# TGFBR1 – TGF-beta receptor type-1 in Homo sapiens

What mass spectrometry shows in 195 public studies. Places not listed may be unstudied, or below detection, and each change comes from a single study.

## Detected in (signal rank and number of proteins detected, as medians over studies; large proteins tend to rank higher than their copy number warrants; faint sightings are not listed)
  urine  #510 of 1500 (5 studies, 360 to 590)
  iPSC-derived dopaminergic neurons  #2400 of 8800 (1 study)
  MFM223 and MDA-MB-231 cells  #2400 of 6900 (1 study)
  testis  #1300 of 2000 (1 study)
  THP-1 cells  #2400 of 6100 (4 studies, 1800 to 3700)
  U937 cells  #2200 of 4900 (3 studies, 1900 to 2500)
  kidney tubular epithelial cells  #3100 of 9200 (1 study)
  COR-L24 cells  #3100 of 8500 (1 study)
  hepatic stellate cells  #2700 of 6400 (1 study)
  pleura  #2600 of 5500 (1 study)
  iPSC-derived neural cells  #3300 of 8300 (1 study)
  blood neutrophils  #2000 of 3100 (3 studies, 1700 to 3500)
  astrocytes  #2900 of 5600 (1 study)
  SNU-387 cells  #3100 of 6300 (2 studies, 2400 to 3700)
  Merkel cell carcinoma xenograft tumor (Homo sapiens with Mus musculus)  #4000 of 11000 (1 study)
  astrocytes (Homo sapiens with Human immunodeficiency virus 1 with Severe acute respiratory syndrome coronavirus 2)  #2900 of 5600 (1 study)
  SK-MEL-28 cells  #4100 of 11000 (1 study)
  astrocytes (Homo sapiens with Severe acute respiratory syndrome coronavirus 2)  #2900 of 5600 (1 study)
  iPSC-derived macrophages  #3800 of 9100 (1 study)
  induced neurons  #3600 of 7600 (3 studies, 3000 to 4200)
  BT-549 cells  #3500 of 7200 (2 studies, 2900 to 4200)
  iPSC-derived neurons  #3600 of 7500 (4 studies, 2400 to 4400)
  blastocyst  #3200 of 5800 (1 study)
  SW480 cells  #3600 of 7500 (2 studies, 1800 to 5400)
  enteroids  #3300 of 6300 (1 study)
  neural progenitor cells  #3700 of 7500 (2 studies, 3600 to 3700)
  Mono-Mac-6 cells  #3300 of 6000 (1 study)
  MV4-11 cells  #3600 of 7000 (2 studies, 3400 to 3800)
  cultured breast cell line  #3600 of 6900 (1 study)
  Ishikawa cells  #3600 of 6800 (1 study)
  LM2 cells  #3700 of 7400 (1 study)
  Ewing sarcoma cells  #3700 of 7300 (1 study)
  OV231 cells  #3700 of 7200 (1 study)
  1321N1 cells  #4600 of 11000 (1 study)
  proximal tubular epithelial cells  #3500 of 6400 (1 study)
  cancer cell lines  #3800 of 7300 (1 study)
  IMR-90 cells  #3800 of 7500 (1 study)
  fibroblasts  #3700 of 6800 (1 study)
  K562 cells  #3900 of 7700 (8 studies, middle half 3000 to 4900)
  293T cells (Homo sapiens with Severe acute respiratory syndrome coronavirus 2)  #4000 of 7600 (1 study)
  293T cells  #4000 of 7600 (1 study)
  cerebral organoids  #3900 of 7200 (2 studies, 2900 to 4900)
  MDA-MB-231 cells  #4200 of 8200 (6 studies, 2900 to 4900)
  glioma stem cells  #4300 of 8500 (2 studies, 2900 to 5700)
  OVCAR-3 cells  #4000 of 7300 (1 study)
  iPSC-derived microglia  #3900 of 6700 (2 studies, 3700 to 4100)
  LM3 cells  #3500 of 5300 (1 study)
  foreskin fibroblasts  #4100 of 7200 (1 study)
  iPSC-derived neuronal cells  #4200 of 7600 (1 study)
  A549 cells  #4300 of 7900 (5 studies, 3100 to 6400)
  placenta barrier model  #4000 of 7000 (1 study)
  Huh7 cells (Homo sapiens with Severe acute respiratory syndrome coronavirus 2)  #4200 of 7600 (1 study)
  neutrophils  #3400 of 5000 (1 study)
  PEO1 cells  #3800 of 6300 (1 study)
  HCT116 cells  #5000 of 11000 (1 study)
  iPSC-derived midbrain progenitor cells  #4000 of 6700 (1 study)
  microglia  #4200 of 7200 (1 study)
  hTERT RPE-1 cells  #4200 of 7100 (1 study)
  stem cell-derived cerebral organoids  #3700 of 5600 (1 study)
  heart left ventricle  #3700 of 5500 (1 study)
  BLM cells  #4400 of 7700 (1 study)
  HT-1080 cells  #4600 of 8500 (2 studies, 3800 to 5500)
  NCI-H1568 cells  #4300 of 7200 (1 study)
  neural stem cells  #4600 of 8400 (2 studies, 3900 to 5400)
  osteoblasts  #4300 of 7100 (1 study)
  OCI-Ly1 cells  #4500 of 7900 (1 study)
  fibroblasts (Homo sapiens with Human betaherpesvirus 5)  #4200 of 6900 (1 study)
  BT-20 cells  #4700 of 8100 (1 study)
  germinal vesicle oocytes  #4000 of 6000 (1 study)
  DKFZ-BT66 cells  #3900 of 5700 (1 study)
  HEK293 cells  #4900 of 8700 (7 studies, 1600 to 5800)
  Ramos cells  #4400 of 6800 (1 study)
  mesangial cells  #4400 of 6800 (1 study)
  CD4+ T cells  #4700 of 7700 (2 studies, 4200 to 5100)
  Flp-In 293 cells  #4700 of 7700 (1 study)
  bone marrow mesenchymal stromal cells  #4100 of 5800 (1 study)
  KBM-7 cells  #4600 of 7500 (1 study)
  D283 Med cells  #5200 of 9600 (1 study)
  induced pluripotent stem cells  #4800 of 7900 (8 studies, middle half 4200 to 5400)
  iPSC-derived cardiac cells  #4400 of 6800 (1 study)
  HEK293T cells  #4700 of 7500 (4 studies, 4300 to 5700)
  HAP1 cells  #4700 of 7400 (4 studies, 4300 to 5900)
  embryonic stem cells  #5300 of 9300 (2 studies, 4600 to 6000)
  Huh7 cells  #4800 of 7600 (3 studies, 4200 to 5900)
  melanoma cells  #4800 of 7400 (1 study)
  MDA-MB-468 cells  #5800 of 11000 (1 study)
  KYSE-270 cells  #5100 of 8300 (1 study)
  DAOY cells  #4700 of 7000 (1 study)
  dermal fibroblasts  #4900 of 7500 (2 studies, 4200 to 5700)
  giant cell tumor of bone cells  #4800 of 7000 (1 study)
  SK-N-BE(2) cells  #5100 of 7600 (1 study)
  iPSC-derived astrocytes (Homo sapiens with JC polyomavirus)  #5100 of 7600 (1 study)
  bone marrow mesenchymal stem cells  #4900 of 7100 (1 study)
  osteosarcoma cells  #4900 of 7100 (1 study)
  cholangiocytes  #5100 of 7500 (1 study)
  Flp-In T-REx 293 cells  #5400 of 8300 (1 study)
  SU.86.86 cells  #5300 of 7900 (1 study)
  Jurkat cells  #5300 of 8000 (2 studies, 5100 to 5500)
  embryoid bodies  #5900 of 9500 (1 study)
  MEL202 R625G-DEG cells  #5400 of 7900 (1 study)
  LS180 cells  #6400 of 11000 (1 study)
  DLD-1 cells  #6000 of 9300 (2 studies, 5500 to 6600)
  HepG2 cells  #5800 of 8500 (3 studies, 4100 to 6300)
  A549 cells (Homo sapiens with Influenza A virus)  #5800 of 8600 (1 study)
  ARPE-19 cells  #5800 of 8300 (1 study)
  T-REx-293 cells  #6200 of 8900 (1 study)

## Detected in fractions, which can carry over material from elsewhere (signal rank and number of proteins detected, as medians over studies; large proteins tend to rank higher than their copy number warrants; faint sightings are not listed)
  HEK293T cells, lysosomes  #360 of 2700 (1 study)
  PANC-1 cells, cell surface  #340 of 1400 (1 study)
  K562 cells, lysosomal insoluble fraction  #580 of 3600 (1 study)
  OVCAR-8 cells, cell surface  #380 of 1300 (1 study)
  KOPN-8 cells, cell surface  #610 of 2100 (1 study)
  colorectal cancer organoids, culture medium  #930 of 3700 (1 study)
  A549 cells, early endosomes (Homo sapiens with Influenza A virus)  #1400 of 7400 (1 study)
  A549 cells, late endosomes (Homo sapiens with Influenza A virus)  #1500 of 7200 (1 study)

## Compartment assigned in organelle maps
  endoplasmic reticulum (UniProt gives cell membrane and cell junction)  liver, HEK293 cells

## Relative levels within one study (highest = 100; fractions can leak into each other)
  thyroid cancer cells 100, biliary tract cancer cell lines 80, pleura cancer cell lines 74, central nervous system cancer cell lines 71, down to prostate cancer cell lines 32
  SK-BR-3 cells 100, BT-549 cells 53, HCC1954 cells 46, HCC1937 cells 41, down to HCC70 cells 31
  HCC38 cells 100, HCC1143 cells 88, BT-20 cells 84, MDA-MB-157 cells 78, down to T47D cells 42
  BT-549 cells 100, MDA-MB-231 cells 63, HCC2157 cells 51, SUM185PE cells 48, down to MDA-MB-453 cells 35
  hepatic stellate cells 100, Kupffer cells 19
  KOPN-8 cells cell surface 100, SEM cells cell surface 57, EBV B lymphoblastoid cells cell surface 28, TOM-1 cells cell surface 25, down to RS4;11 cells cell surface 19
  U-937 cells 100, Mono-Mac-6 cells 35, MM6 cells 17, KG-1 cells 12, down to THP-1 cells 3
  COR-L24 cells 100, KYSE-270 cells 28, SU.86.86 cells 16, TT cells 8
  adipocytes 100, white adipose tissue 37, stromal vascular fraction 31
  SNU-387 cells 100, SNU-182 cells 78, HuH-6 cells 13, PH5CH hepatocytes 12, down to HLE cells 1
  SNU-387 cells 100, SNU-182 cells 79, Huh-6 cells 13, PH5CH cells 12, down to HLE cells 1
  fractions of HEK293T cells: REEP5-positive ER membrane vesicles 100, microsomes 32, whole 16
  fractions of MDA-MB-231 cells: small extracellular vesicles 100, blebbisomes 58, motile vesicles 36, large extracellular vesicles 23

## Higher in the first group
  human A549 lung adenocarcinoma cells | dexamethasone (1 µM, 48 h) vs untreated | 3.3-fold (n=4)
  cultured human cells (FamC set) | Torin plus ATR inhibitor vs Torin alone | 1.4-fold (n=4)
  embryoid bodies differentiated from human hi12 iPSCs vs human hi12 induced pluripotent stem cells | embryoid bodies vs iPSCs | 1.5-fold (n=3)
  human fibroblast cells | Sendai virus (8 h) vs uninfected | 1.5-fold (n=2)
  human HEK293T cells | chronic heat stress 39 °C for 1 day vs 37 °C, wild type | 2.3-fold (n=3)
  human HEK293T cells | chronic heat stress 39 °C for 4 days vs 37 °C, wild type | 1.8-fold (n=3)
  lysosomes purified from human HEK293T cells | LYSET knockout vs wild type | 1.7-fold (n=3)
  human HFF-1 foreskin fibroblasts | HCMV infection (72 h) vs mock, in wild-type cells | 2.2-fold (n=4)
  human HFFF-TERT fibroblasts | MG132 (from 2 h after infection) vs no MG132, in vaccinia virus infection at 12 h | 1.7-fold (n=3)
  human HT-1080 fibrosarcoma cells | RSL3 vs vehicle (DMSO) | 1.4-fold (n=3)
  human Huh7 hepatoma cells | 10 mM FAC vs untreated | 2.5-fold (n=4)
  human Huh7 hepatoma cells | 1 mM FAC with copper vs untreated | 1.6-fold (n=4)
  human Huh7 hepatoma cells | 10 mM FAC with copper vs untreated | 2.3-fold (n=4)
  proliferative early-passage human IMR90 lung fibroblasts | serum starvation (0.01% FBS, 1 day) vs complete medium | 1.9-fold (n=3)
  H9 human embryonic stem cells differentiating into induced neurons by NGN2 induction | day 1 vs day 0 of neuronal differentiation | 1.5-fold (n=2)
  H9 human embryonic stem cells differentiating into induced neurons by NGN2 induction | day 2 vs day 0 of neuronal differentiation | 1.9-fold (n=2)
  H9 human embryonic stem cells differentiating into induced neurons by NGN2 induction | day 4 vs day 0 of neuronal differentiation | 2.1-fold (n=2)
  H9 human embryonic stem cells differentiating into induced neurons by NGN2 induction | day 6 vs day 0 of neuronal differentiation | 2.5-fold (n=2); this study has 3 more such comparisons
  human iPSC-derived cells carrying doxycycline-inducible NGN2, cultured feeder-free | day 14 of neuronal induction vs undifferentiated iPSCs | 1.8-fold (n=3)
  human induced pluripotent stem cells differentiated into keratinocytes in culture | passage 0 vs day 17 of differentiation | 1.7-fold (n=5)
  human KOLF2.1J iPSCs differentiated into neurons in culture | day 3 of neuronal differentiation vs undifferentiated iPSCs | 4.3-fold (n=5)
  human KOLF2.1J iPSCs differentiated into neurons in culture | day 7 of neuronal differentiation vs undifferentiated iPSCs | 5.4-fold (n=5)
  human KOLF2.1J iPSCs differentiated into neurons in culture | day 10 of neuronal differentiation vs undifferentiated iPSCs | 3.4-fold (n=5)
  human KOLF2.1J iPSCs differentiated into neurons in culture | day 14 of neuronal differentiation vs undifferentiated iPSCs | 3.2-fold (n=5); this study has 2 more such comparisons
  lysosomes isolated by Lyso-IP from human K562 CRISPRi cells (total lysosomal extract) | MYLIP knockdown vs non-targeting control | 1.8-fold (n=3)
  lysosomes isolated by Lyso-IP from human K562 CRISPRi cells (total lysosomal extract) | ATP6V1E1 knockdown vs non-targeting control | 2.1-fold (n=3)
  human LM3 hepatocellular carcinoma cells | MALAT1 knockdown vs negative control | 2.3-fold (n=3)
  membrane proteins from human lung adenocarcinoma cell lines | CL1-5 cell line vs CL1-0 cell line | 1.7-fold (n=3)
  human MCF7 breast cancer cells | long-term estrogen-deprived (LTED) vs parental, both serum-starved and unstimulated | 1.6-fold (n=3)
  human MCF7 breast cancer cells | long-term estrogen-deprived (LTED) cells in their own estrogen-free medium vs parental cells in normal medium | 1.6-fold (n=3)
  human MDA-MB-231 breast cancer cells | PLXNB2 siRNA knockdown vs control siRNA, both as clusters | 1.8-fold (n=3)
  human MDA-MB-231 triple-negative breast cancer cells | cisplatin-resistant vs cisplatin-sensitive | 1.6-fold (n=3)
  human MDA-MB-231 breast cancer cells | palbociclib (7 days) vs DMSO, in serum-containing medium | 1.5-fold (n=2)
  human MDA-MB-231 triple-negative breast cancer cells | radioresistant vs parental (radiosensitive) | 2.1-fold (n=3)
  Mel-167 circulating melanoma tumor cell line with doxycycline-inducible CTTN shRNA | doxycycline-induced CTTN knockdown vs uninduced | 1.5-fold (n=3)
  human MUTZ-3-derived dendritic-like cells | POEA (24 h) vs water | 4.1-fold (n=3)
  human OCI-Ly7 diffuse large B cell lymphoma cells | EZH2 inhibitor vs DMSO | 1.8-fold (n=4)
  human PaTu-8902 pancreatic cancer cells | 5 uM brequinar (24 h) vs DMSO | 1.4-fold (n=3)
  human ReNcell neural stem cells differentiated into neurons | day 18 vs day 0 of neuronal induction, 3D culture | 1.5-fold (n=2)
  human pluripotent stem cells differentiating into cerebral organoids | 4 days vs 0 min of differentiation | 1.4-fold (n=4)
  human pluripotent stem cells differentiating into cerebral organoids | 8 days vs 0 min of differentiation | 1.6-fold (n=4)
  human SU-DHL-6 diffuse large B cell lymphoma cells | EZH2 inhibitor vs DMSO | 1.6-fold (n=4)
  small extracellular vesicles from human triple-negative breast cancer cells | chloroquine vs untreated | 1.4-fold (n=3)
  small extracellular vesicles from human triple-negative breast cancer cells | chloroquine vs untreated, both in MAP1LC3B knockout | 1.5-fold (n=2)
  human U937 promonocytic cells | prostratin vs untreated | 1.5-fold (n=3)
  human U937 promonocytic cells | DON plus prostratin vs untreated | 1.6-fold (n=3)
  human UM-Chor1 chordoma cells expressing Cas9 | TBXT-inhibiting DARPin D4 vs control DARPin E3_5, both with non-targeting sgRNA | 2.1-fold (n=3)

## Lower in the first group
  human 22Rv1 prostate cancer cells vs human RWPE-1 benign prostate epithelial cells | 22Rv1 prostate cancer cells vs benign RWPE-1 cells, both in MEM | 2.8-fold (n=3)
  human A549 lung epithelial cells carrying an ISG15-promoter Renilla reporter (AIR cells) | IFN-beta deltaS13 10x vs mock | 1.6-fold (n=3)
  human A549-ACE2 cells | SARS-CoV-2 infection (24 h) vs uninfected | 1.4-fold (n=2)
  human Calu-3 cells | SARS-CoV-2 infection (24 h) vs mock | 1.4-fold (n=3)
  human CHLA-10 Ewing sarcoma cells with doxycycline-inducible EWSR1-FLI1 shRNA | doxycycline-induced EWSR1-FLI1 knockdown vs untreated | 1.5-fold (n=3)
  cytoplasmic fraction of primary human foreskin fibroblasts | HSV-1 RF (3 h) vs mock | 2.7-fold (n=3)
  human HEK293 cells | BI03058451 (1 µM, 24 h) vs DMSO | 1.5-fold (n=3)
  human HEK293 cells | cycloheximide (100 µg/ml, 24 h) vs DMSO | 1.6-fold (n=3)
  human HEK293 cells | CC-885 (1 µM, 24 h) vs DMSO | 1.4-fold (n=3)
  human HEK293 cells | COX6B1 knockout vs wild type | quantified only in Wild type (n=3)
  human HEK293 cells | SDHA knockout vs control | 1.9-fold (n=3)
  extracellular vesicles from human HEK-293T cells | TSPAN2 overexpression vs CD63 overexpression | 1.9-fold (n=3)
  human HEK293T cells | ATP5PD knockout vs wild type | 1.7-fold (n=3)
  human HEK293T cells | MLN4924 vs DMSO in complete medium | 2.4-fold (n=4)
  human HFFF-TERT fibroblasts, cell-surface glycoprotein enrichment | vaccinia virus infection (18 h) vs mock | 1.6-fold (n=2)
  human HT-1080 cells | NCGC-6782 (1 µM, 24 h) vs DMSO | 1.7-fold (n=4)
  NP-40-insoluble fraction of human IMR90 lung fibroblasts | replicative senescent vs proliferative | 1.6-fold (n=4)
  NP-40-insoluble fraction of human IMR90 lung fibroblasts | replicative senescent vs proliferative, both ATP-supplemented | 1.8-fold (n=4)
  NP-40-soluble fraction of human IMR90 lung fibroblasts | replicative senescent vs proliferative | 1.6-fold (n=4)
  total lysate of human IMR90 lung fibroblasts | replicative senescent vs proliferative | 1.6-fold (n=4)
  proliferative early-passage human IMR90 lung fibroblasts | Inflachromene (5 days) vs untreated | 1.6-fold (n=3)
  proliferative early-passage human IMR90 lung fibroblasts | DMAG-17 (3 days) vs untreated | 3-fold (n=3)
  proliferative early-passage human IMR90 lung fibroblasts | hydrogen peroxide (2 h, lysed 24 h later) vs untreated | 1.8-fold (n=3)
  human IMR90 lung fibroblasts | replicative senescence vs proliferative | 1.5-fold (n=4)
  human IMR90 lung fibroblasts | replicative senescence vs proliferative, both treated with 8 uM Bortezomib for 4 h | 1.6-fold (n=4)
  induced hepatocytes differentiated from human iPSCs in culture vs human induced pluripotent stem cells | induced hepatocytes vs iPSCs, both control | 2.8-fold (n=5)
  human iPSC-derived macrophages (KOLF2 line) differentiated in culture | LPS (24 h) vs unstimulated | 1.9-fold (n=3)
  human LNCaP prostate cancer cells vs human RWPE-1 benign prostate epithelial cells | LNCaP prostate cancer cells vs benign RWPE-1 cells, both in MEM | quantified only in RWPE-1 MEM (n=3)
  human PC3 prostate cancer cells vs human RWPE-1 benign prostate epithelial cells | PC3 prostate cancer cells vs benign RWPE-1 cells, both in MEM | 2.1-fold (n=3)
  human ReNcell neural stem cells differentiated into neurons | day 8 vs day 0 of neuronal induction, 2D culture | 1.5-fold (n=2)
  human ReNcell neural stem cells differentiated into neurons | day 18 vs day 0 of neuronal induction, 2D culture | 1.6-fold (n=2)
  human SKBR3 cells | 10-fold excess cysteine vs complete medium (24 h) | 2.7-fold (n=3)
  human SW620 colorectal adenocarcinoma cells vs human SW480 colorectal adenocarcinoma cells | SW620 vs SW480 cells | 1.6-fold (n=3)
  PMA-differentiated human THP-1 macrophages vs human THP-1 cells | PMA-differentiated M0 macrophages vs undifferentiated THP-1 monocytes | 1.8-fold (n=3)
  human U251 glioblastoma cells under continuous temozolomide treatment | temozolomide for 6 days vs untreated | 1.5-fold (n=5)
  urine of adult people | CKD stage 3 vs healthy controls | 2.8-fold (n=6)
  urine of adult people | CKD stage 5 vs healthy controls | 12-fold (n=6)
  urine of adult people | CKD stage 5 vs CKD stage 1 | 6.3-fold (n=9)

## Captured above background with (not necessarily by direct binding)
  anti-HA pull-downs from human A549 cells expressing HA-tagged viral proteins | HA-SARS-CoV-2 ORF3 pull-down vs control pull-down | 4.5-fold (n=4)
  anti-FLAG pull-downs from human HaCaT keratinocytes expressing FLAG-tagged dengue virus envelope protein | wild-type envelope pull-down vs control pull-down | quantified only in HaCaT WT E (n=3)
  anti-FLAG pull-downs from human HaCaT keratinocytes expressing FLAG-tagged dengue virus envelope protein | E273T envelope pull-down vs control pull-down | quantified only in HaCaT E273T (n=3)
  Strep-Tactin pull-downs from human HEK293 Jump-In cells expressing Strep-HA tagged bait | SLC6A8 wild-type pull-down vs GFP alone | quantified only in SLC6A8 WT (n=2)
  GFP-Trap pull-downs from human HEK293 cells overexpressing EGFP-tagged constructs | EGFP-MAST1 truncation mast116 pull-down vs EGFP alone | quantified only in MAST1 trunc 116 (n=3)
  GFP-Trap pull-downs from human HEK293 cells overexpressing EGFP-tagged constructs | EGFP-MAST1 truncation mast168 pull-down vs EGFP alone | quantified only in MAST1 trunc 168 (n=3)
  cell surface of human 293T cells | biotinylated glycoproteins vs non-biotinylated background, parental cells | 39-fold (n=4)
  cell surface of human 293T cells | biotinylated glycoproteins vs non-biotinylated background, TECPR2 mutant cells | 70-fold (n=4)
  streptavidin pull-downs of APEX2-biotinylated proteins from human HEK293T cells | lysosomal APEX2 (LAMP1) vs cytosolic APEX2 (NES) | 4.4-fold (n=3)
  anti-FLAG pull-downs from human Huh7 cells expressing FLAG-tagged dengue virus envelope protein | wild-type envelope pull-down vs control pull-down | quantified only in Huh7 WT E (n=3)
  anti-FLAG pull-downs from human Huh7 cells expressing FLAG-tagged dengue virus envelope protein | E273T envelope pull-down vs control pull-down | quantified only in Huh7 E273T (n=3)
  anti-FLAG pull-downs from human MDA-MB-231 cells | Flag-UBL3 pull-down vs Flag-UBL3 C113/114A mutant pull-down | quantified only in Flag-UBL3 (n=3)
  StcE E447D mucin pull-downs from human SK-BR-3 breast cancer cell lysate vs human SK-BR-3 breast cancer cell lysate | StcE E447D pull-down vs unenriched lysate | 200-fold (n=3)

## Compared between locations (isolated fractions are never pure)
  Homo sapiens | primary adipocytes vs stromal vascular fraction | 3.2-fold higher (n=7)
  Homo sapiens | foreskin fibroblasts vs HS980 embryonic stem cells | 1.5-fold higher (n=3)
  human HEK293T cells expressing cleavable epitope-tagged REEP5 | microsomes vs cell lysate | 1.9-fold higher (n=3)
  extracellular vesicles from conditioned medium of human Jurkat cells | 100,000 g pellet vs 10,000 g pellet | 2.4-fold higher (n=3)
  extracellular vesicles from human MDA-MB-231 breast cancer cells | MoVes vs small EVs | 2.7-fold lower (n=3)
  Homo sapiens trophectoderm stem cells | extracellular vesicles vs whole cell lysate | 8.4-fold higher (n=6)

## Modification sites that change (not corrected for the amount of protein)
  K502 ubiquitylation (GlyGly on lysine) (P36897): left atrial appendage tissue of patients undergoing cardiac valve surgery | atrial fibrillation vs sinus rhythm | 3.2-fold higher (n=3)